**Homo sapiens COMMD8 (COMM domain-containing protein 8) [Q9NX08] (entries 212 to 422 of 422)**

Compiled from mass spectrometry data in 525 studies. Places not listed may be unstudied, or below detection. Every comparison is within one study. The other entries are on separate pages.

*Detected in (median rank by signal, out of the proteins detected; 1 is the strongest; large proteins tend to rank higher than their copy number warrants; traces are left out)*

OCI-AML2 cells; no. 3400 of 6100 (1 study)
bone marrow mesenchymal stem cells; no. 2700 of 4000 (1 study)
ML-2 cells; no. 3300 of 5800 (1 study)
MDA-MB-231 cells; no. 3400 of 6200 (9 studies, middle half 2700 to 4100)
A549 cells (Homo sapiens with Severe acute respiratory syndrome coronavirus 2); no. 3200 of 5500 (2 studies, 2300 to 4200)
A431 cells; no. 2900 of 4400 (1 study)
KYSE-270 cells; no. 4000 of 8300 (1 study)
OCI-AML3 cells; no. 3100 of 5100 (2 studies, 2700 to 3600)
ovarian clear cell carcinoma cells; no. 3400 of 6100 (1 study)
A375 cells; no. 3400 of 6000 (8 studies, middle half 3200 to 3800)
colon mucosa; no. 3100 of 4900 (1 study)
kidney; no. 3200 of 5200 (2 studies, 2300 to 4100)
SET-2 cells; no. 3400 of 5900 (1 study)
foreskin fibroblasts; no. 3100 of 4800 (1 study)
1BR3-hTERT cells; no. 3800 of 7400 (1 study)
SK-MEL-239 cells; no. 3000 of 4700 (1 study)
kidney tubules; no. 3100 of 5000 (1 study)
HCT116 cells; no. 3600 of 6500 (16 studies, middle half 2700 to 4300)
HEK293T cells; no. 3400 of 5800 (31 studies, middle half 2300 to 3800)
HEK293T cells (Homo sapiens with Severe acute respiratory syndrome coronavirus 2); no. 3200 of 5200 (1 study)
neural progenitor cells; no. 3900 of 7500 (2 studies, 3000 to 4700)
vertebra; no. 3400 of 5700 (1 study)
THP-1 cells (Homo sapiens with Semliki Forest virus); no. 3100 of 4900 (1 study)
HFF-1 cells (Homo sapiens with Human betaherpesvirus 5); no. 3200 of 5100 (1 study)
MOLT-4 cells; no. 3400 of 5600 (2 studies, 3300 to 3400)
HaCaT cells; no. 4100 of 8400 (3 studies, 3900 to 4900)
high-grade glioma; no. 3100 of 4600 (1 study)
intestinal epithelial cell monolayers; no. 3300 of 5500 (1 study)
fibroblasts (Homo sapiens with human cytomegalovirus); no. 3700 of 6600 (1 study)
brain microvascular endothelial cells; no. 3100 of 4700 (4 studies, 2500 to 5000)
WM239A cells; no. 3800 of 7200 (1 study)
SW480 cells; no. 4200 of 8500 (3 studies, 1800 to 4400)
HBEC3-KT cells; no. 3100 of 4600 (1 study)
OECM-1 cells; no. 3700 of 6700 (1 study)
interventricular septum; no. 3400 of 5400 (1 study)
iPSC-derived cardiac cells; no. 3800 of 6800 (1 study)
kidney cortex; no. 3600 of 6200 (1 study)
EOL-1 cells; no. 3500 of 5900 (1 study)
aortic smooth muscle cells; no. 3300 of 5300 (1 study)
EA.hy926 cells; no. 4100 of 7900 (2 studies, 3500 to 4600)
T-REx-293 cells; no. 3800 of 7100 (2 studies, 2300 to 5400)
HMC3 cells; no. 4100 of 8100 (2 studies, 3400 to 4800)
HT-1080 cells; no. 3700 of 6600 (2 studies, 1900 to 5500)
ovarian tumor; no. 4000 of 7700 (2 studies, 3900 to 4200)
liver; no. 3200 of 5000 (6 studies, 2900 to 4700)
MM6 cells; no. 3500 of 5900 (1 study)
Ramos cells; no. 3800 of 6700 (2 studies, 2800 to 4700)
U251 cells; no. 3400 of 5400 (1 study)
hepatic stellate cells; no. 3700 of 6400 (1 study)
synovial membrane; no. 3900 of 7000 (1 study)
T24 cells; no. 4100 of 7700 (2 studies, 3300 to 4900)
umbilical vein endothelial cells; no. 3800 of 6500 (1 study)
sperm; no. 3800 of 6800 (2 studies, 3000 to 4700)
pancreatic tumor; no. 4200 of 8200 (2 studies, 4100 to 4400)
KG-1a cells; no. 3600 of 6000 (1 study)
pancreatic cancer cells; no. 3700 of 6300 (1 study)
SNU-C5 cells; no. 4200 of 8000 (1 study)
iPSC-derived astrocytes; no. 3700 of 6100 (2 studies, 3200 to 4100)
SNU-C5 cells (Homo sapiens with Escherichia coli); no. 4500 of 9100 (1 study)
liver sinusoidal endothelial cells; no. 3900 of 6800 (1 study)
HEK293 cells; no. 4000 of 7300 (21 studies, middle half 2700 to 5000)
COR-L24 cells; no. 4400 of 8500 (1 study)
head and neck squamous cell carcinoma tumor; no. 4500 of 9200 (1 study)
SUM159PT cells; no. 3500 of 5600 (4 studies, 3000 to 4400)
jejunal enteroids; no. 3900 of 6700 (1 study)
bronchial epithelial cells (Homo sapiens with Severe acute respiratory syndrome-related coronavirus); no. 3500 of 5400 (1 study)
A549-hACE2 cells; no. 3900 of 6700 (1 study)
K029A cells; no. 3900 of 6600 (1 study)
MEL202 R625G-DEG cells; no. 4300 of 7900 (1 study)
HFF-1 cells; no. 3500 of 5400 (3 studies, 1300 to 3700)
lung tumor; no. 3300 of 4700 (3 studies, 2200 to 4000)
PLB-985 cells; no. 3700 of 5900 (1 study)
SIG-M5 cells; no. 3700 of 5800 (1 study)
A549-hACE2 cells (Homo sapiens with Severe acute respiratory syndrome coronavirus 2); no. 4000 of 6700 (1 study)
Huh7 cells; no. 4400 of 8200 (5 studies, 3000 to 6500)
HEL92.1.7 cells; no. 3700 of 5800 (1 study)
Panc 10.05 cells; no. 3600 of 5500 (1 study)
HFFF-TERT fibroblasts (Homo sapiens with human cytomegalovirus); no. 3700 of 5800 (1 study)
HFFF-TERT fibroblasts; no. 4100 of 6900 (2 studies, 2900 to 5200)
MCF10A cells; no. 4100 of 6800 (4 studies, 3000 to 5700)
NALM-6 cells; no. 4400 of 8100 (1 study)
cervical squamous cell carcinoma cells; no. 3900 of 6300 (1 study)
PC-3 cells; no. 4300 of 7500 (3 studies, 4000 to 4400)
SH-SY5Y cells; no. 4700 of 9000 (6 studies, 2000 to 6200)
MIA PaCa-2 cells; no. 4100 of 6900 (2 studies, 2400 to 5900)
DU145 cells; no. 3900 of 6200 (2 studies)
iPSC-derived midbrain progenitor cells; no. 4100 of 6700 (1 study)
UM-UC-3 cells; no. 3600 of 5200 (1 study)
HFFF-TERT fibroblasts (Homo sapiens with Human betaherpesvirus 5); no. 3900 of 6200 (1 study)
LNCaP cells; no. 4000 of 6300 (1 study)
THP-1 macrophages (Homo sapiens with Vaccinia virus); no. 4200 of 7200 (1 study)
jejunal enterocytes; no. 4000 of 6200 (1 study)
KG-1 cells; no. 3900 of 6000 (1 study)
T-ALL cells; no. 4400 of 7500 (1 study)
HT-29 cells; no. 4800 of 9100 (3 studies, 3800 to 5300)
HFFF-TERT fibroblasts (Homo sapiens with Vaccinia virus); no. 4200 of 6900 (2 studies, 3100 to 5400)
fibroblasts (Homo sapiens with Murine respirovirus); no. 4400 of 7300 (1 study)
DKFZ-BT40 cells; no. 3800 of 5600 (1 study)
gastric cancer cell lines; no. 4400 of 7500 (1 study)
DKFZ-BT66 cells; no. 3900 of 5700 (1 study)
kidney tubulointerstitium; no. 4300 of 6800 (1 study)
AsPC-1 cells; no. 4200 of 6700 (1 study)
T47D cells; no. 3900 of 5600 (1 study)
cardiac organoids; no. 4200 of 6600 (1 study)
exocrine pancreas parenchyma; no. 4000 of 5900 (1 study)
HaCaT cells (Homo sapiens with Human alphaherpesvirus 1); no. 4000 of 5800 (1 study)
MRC-5 cells (Homo sapiens with Simian adenovirus Y25 with Severe acute respiratory syndrome coronavirus 2); no. 4000 of 5900 (1 study)
bone marrow plasma cells; no. 4100 of 5900 (1 study)
PL-21 cells; no. 4000 of 5700 (1 study)
MDA-MB-468 cells; no. 5500 of 11000 (1 study)
SK-MEL-2 cells; no. 4300 of 6600 (1 study)
K562 cells; no. 4400 of 6900 (8 studies, middle half 3400 to 4700)
enteroids; no. 4300 of 6300 (1 study)
OVCAR-8 cells; no. 4200 of 6000 (1 study)
MEG-01 cells; no. 4600 of 7300 (2 studies, 4400 to 4800)
TT cells; no. 4900 of 8100 (1 study)
fibroblasts (Homo sapiens with Human betaherpesvirus 5); no. 4500 of 6900 (1 study)
A673 cells; no. 4300 of 6300 (1 study)
microglia; no. 4600 of 7200 (1 study)
adrenal gland; no. 4400 of 6300 (1 study)
SW620 cells; no. 4900 of 7900 (1 study)
ARPE-19 cells; no. 5000 of 8300 (1 study)
mammary xenograft tumor (Homo sapiens with Mus musculus); no. 5000 of 8100 (1 study)
LS180 cells; no. 5800 of 11000 (1 study)
induced pluripotent stem cells; no. 5000 of 8000 (6 studies, 3700 to 5700)
BT-20 cells; no. 5000 of 8100 (1 study)
pericytes (Homo sapiens with Human immunodeficiency virus 1 with Severe acute respiratory syndrome coronavirus 2); no. 4500 of 6500 (1 study)
breast tumor; no. 4600 of 6700 (1 study)
iPSC-derived astrocytes (Homo sapiens with JC polyomavirus); no. 4900 of 7600 (1 study)
A-498 cells; no. 5000 of 7400 (1 study)
SU.86.86 cells; no. 5100 of 7900 (1 study)
induced neurons; no. 5100 of 7800 (2 studies, 4000 to 6200)
cultured cancer cells; no. 5300 of 8300 (1 study)
pancreatic neuroendocrine neoplasm; no. 4800 of 7000 (1 study)
SK-MEL-28 cells; no. 6000 of 11000 (1 study)
MCF7 and T47D cells; no. 5100 of 7400 (1 study)
293T cells; no. 5200 of 7600 (1 study)
valve interstitial cells; no. 5200 of 7600 (1 study)
MD55A3 cells; no. 5300 of 7700 (1 study)
OCI-Ly1 cells; no. 5400 of 7900 (1 study)
iPSC-derived neural cells; no. 5600 of 8300 (1 study)
embryoid bodies; no. 6000 of 9500 (1 study)
D283 Med cells; no. 6100 of 9600 (1 study)
PSN1 cells; no. 6000 of 8900 (1 study)
JJN-3 cells; no. 5900 of 8400 (1 study)
SW1463 cells; no. 6000 of 8600 (1 study)
embryonic stem cells; no. 6300 of 9300 (2 studies, 5900 to 6600)

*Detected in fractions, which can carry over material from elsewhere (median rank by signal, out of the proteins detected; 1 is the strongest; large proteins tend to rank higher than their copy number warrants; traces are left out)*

NB-EBC1 cells, plasma membrane; no. 1500 of 5000 (1 study)
A549 cells, late endosomes (Homo sapiens with Influenza A virus); no. 2100 of 7200 (1 study)
engineered vascular tissue, soluble extract; no. 2300 of 8100 (1 study)

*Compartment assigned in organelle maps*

cytosol; NCI-H727 cells, SGBS adipocytes, iNeurons
cytoplasm; liver
endoplasmic reticulum/sarcoplasmic reticulum (UniProt gives cytoplasm and nucleus); iPSC-CMs

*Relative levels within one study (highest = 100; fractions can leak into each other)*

foreskin fibroblasts 100, embryoid bodies 54, embryonic stem cells 38
SD-1 cells 100, U-937 cells 98, SKM-1 cells 93, HL-60 cells 90, down to RS4;11 cells 21
HLE cells 100, Hep3B cells 68, SNU-387 cells 67, PH5CH hepatocytes 60, down to HepG2 cells 4
HLE cells 100, Hep3B cells 68, SNU-387 cells 67, PH5CH cells 60, down to HepG2 cells 4
fractions of neural stem cells: cytosol 100, whole 82, nucleus 34

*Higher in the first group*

10-week cortical organoids differentiated from human induced pluripotent stem cells vs human induced pluripotent stem cells (UCLiOO017-A-1 line) | cortical organoids (IDMA medium) vs undifferentiated iPSCs | 1.5-fold (n=3)
embryoid bodies differentiated from human hi12 iPSCs vs human hi12 induced pluripotent stem cells | embryoid bodies vs iPSCs | 1.5-fold (n=3)
embryoid bodies differentiated from human H9 embryonic stem cells vs human H9 embryonic stem cells | embryoid body differentiation vs undifferentiated stem cells | 1.4-fold (n=3)
embryoid bodies differentiated from human HS980 embryonic stem cells vs human HS980 embryonic stem cells | embryoid body differentiation vs undifferentiated stem cells | 1.4-fold (n=3)
induced hepatocytes differentiated from human iPSCs in culture vs human induced pluripotent stem cells | induced hepatocytes vs iPSCs, both control | 2.4-fold (n=5)
human iPSC-derived cells carrying doxycycline-inducible NGN2, cultured feeder-free | day 7 of neuronal induction vs undifferentiated iPSCs | 2.3-fold (n=3)
human iPSC-derived cells carrying doxycycline-inducible NGN2, cultured feeder-free | day 14 of neuronal induction vs undifferentiated iPSCs | 2.2-fold (n=3)
human induced pluripotent stem cells differentiated into keratinocytes in culture | day 17 of differentiation vs day 0 | quantified only in Day 17 (n=5)
human KGN granulosa tumor cells | 50 µM forskolin (24 h) vs ethanol solvent control | 1.7-fold (n=3)
human SH-SY5Y neuroblastoma cells | differentiation for 10 days vs undifferentiated, wild type | 1.7-fold (n=3)
full-thickness skin biopsies from leg wounds of healthy older adults | 2 days after wounding vs 1 day after wounding | 1.6-fold (n=14)
full-thickness skin biopsies from leg wounds of healthy older adults | 7 days after wounding vs 1 day after wounding | 1.4-fold (n=14)

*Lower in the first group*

BRAF-inhibitor-resistant human A375R melanoma cells selected with PLX4032 | CR-1-31-B (10 nM, 36 h) vs DMSO | 1.8-fold (n=4)
primary human brain astrocytes cultured from healthy cortical tissue | HIV-1 and SARS-CoV-2 co-infection vs mock | 1.7-fold (n=3)
primary normal human bronchial epithelial cells (NHBE) grown in culture | SARS-CoV-2 infection vs mock, both vehicle-treated | 1.7-fold (n=6)
adipocytes differentiated in culture from stromal vascular fraction cells of human subcutaneous adipose tissue | rosiglitazone vs solvent control | 2.3-fold (n=7)
human EW-3 Ewing sarcoma cells with doxycycline-inducible EWSR1-ERG shRNA | doxycycline-induced EWSR1-ERG knockdown vs untreated | 1.6-fold (n=3)
microdissected parenchymal regions of pancreas from pancreatic ductal adenocarcinoma patients | neoplastic parenchyma vs histologically healthy acinar parenchyma | 1.9-fold (n=9)
patient-derived GNS166 glioma stem cells cultured as adherent neural stem cell cultures | 5 µM FRB44 vs untreated | 1.9-fold (n=4)
human HFF-1 foreskin fibroblasts | HCMV infection (48 h) vs mock, in ZAP knockout cells | 1.8-fold (n=4)
human HMC3 microglial cells | narciclasine (24 h) vs DMSO | 1.5-fold (n=3)
human HMC3 microglial cells | Torin2 (24 h) vs DMSO | 1.9-fold (n=3)
human induced pluripotent stem cells 201B7 vs human dermal fibroblasts HDF1388 in culture | iPSC 201B7 vs parental dermal fibroblasts | 3.6-fold (n=3)
human Ff-I01 iPSCs differentiated into hepatocyte-like cells in 2D culture | day 7 of differentiation vs day 0 iPSCs | 1.4-fold (n=3)
human Ff-I01 iPSCs differentiated into hepatocyte-like cells in 2D culture | day 11 of differentiation vs day 0 iPSCs | 1.7-fold (n=3)
human Ff-I01 iPSCs differentiated into hepatocyte-like cells in 2D culture | day 13 of differentiation vs day 0 iPSCs | 1.9-fold (n=3)
human Ff-I01 iPSCs differentiated into hepatocyte-like cells in 2D culture | day 17 of differentiation vs day 0 iPSCs | 2.1-fold (n=2)
immortalized human KM155C25 skeletal muscle satellite cells | differentiation day 4 (96 h) vs proliferating myoblasts (day -1) | 1.4-fold (n=3)
human MCF-7 breast cancer cells FACS-sorted from 3D spheroids | co-culture with neural progenitor cells vs spheroids alone | 3.3-fold (n=4)
human PaTu-8902 pancreatic cancer cells | 500 nM brequinar (7 days) vs DMSO | 2.1-fold (n=3)
human PaTu-8902 pancreatic cancer cells | 5 uM brequinar (7 days) vs DMSO | 1.3-fold (n=3)
human ReNcell neural stem cells differentiated into neurons | day 3 vs day 0 of neuronal induction, 2D culture | 1.3-fold (n=2)
human SK-N-BE2 neuroblastoma cells | VZV infection (30 h) vs uninfected | 1.8-fold (n=4)
human SKOV3-IP1 ovarian cancer cells | 500 nM decitabine vs untreated | 2.3-fold (n=3)
human SW620 colorectal adenocarcinoma cells vs human SW480 colorectal adenocarcinoma cells | SW620 vs SW480 cells | 1.3-fold (n=3)

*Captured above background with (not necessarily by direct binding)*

BioID streptavidin pull-downs of BirA*-GR from human Flp-In T-REx 293 cells vs streptavidin pull-downs of BirA* control from human Flp-In T-REx 293 cells | BirA*-GR pull-down vs BirA* alone, both vehicle-treated | 6.1-fold (n=2)
streptavidin BioID pull-downs from human HEK293 T-REx Flp-In cells | BirA*-METTL3 (N-terminal) pull-down vs NLS-BirA* | 4.3-fold (n=4)
streptavidin pull-downs of biotinylated proteins from human HEK293 Flp-In T-REx cells carrying BirA*-FLAG-HDLBP | BirA*-FLAG-HDLBP induced (doxycycline) vs uninduced, both with biotin | quantified only in HDLBP BioID (n=2)
streptavidin pull-downs from human HEK293T (Flp-In T-REx 293) cells with tetracycline-induced expression of the biotin ligase BirA*, grown with biotin | PSMC2-BirA* pull-down vs BirA* alone | 4.4-fold (n=4)
streptavidin pull-downs of APEX2-biotinylated proteins from human HEK293T cells | lysosomal APEX2 (LAMP1) vs cytosolic APEX2 (NES) | 2.6-fold (n=3)
streptavidin pull-downs of biotinylated proteins from human HEK-293T cells transduced with lentiviral constructs | TurboID::SQSTM1 pull-down vs TurboID alone | 2.2-fold (n=4)
immunoprecipitates from human induced pluripotent stem cells | anti-G9a pull-down vs control IgG pull-down | quantified only in G9a IP (n=3, technical repeats)

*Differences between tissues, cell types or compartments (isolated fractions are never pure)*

Homo sapiens CD4+ T cells | nucleus vs cytosol, resting cells | 5-fold lower (n=3)
Homo sapiens CD4+ T cells | membrane/organelle fraction vs cytosol, resting cells | 2.7-fold lower (n=3)
Homo sapiens | foreskin fibroblasts vs H9 embryonic stem cells | 2.6-fold higher (n=3)
Homo sapiens | foreskin fibroblasts vs HS980 embryonic stem cells | 2.4-fold higher (n=3)
Homo sapiens | hepatic stellate cells vs hepatocytes | 3.4-fold higher (n=3)
Homo sapiens | HepG2 cells vs PH5CH hepatocytes | 13-fold lower (n=3)
human neural stem cells | nucleus vs whole cell input | 2.3-fold lower (n=4)
human neural stem cells | nucleus vs cytosol | 2.9-fold lower (n=4)
Homo sapiens | ductal organoids vs exocrine tissue | 86-fold lower (n=2)
Homo sapiens | PC3 vs 22RV1 cells, both vehicle controls in full medium | 2.3-fold lower (n=2)
Homo sapiens | skull vs pelvis | 1.9-fold lower (n=15)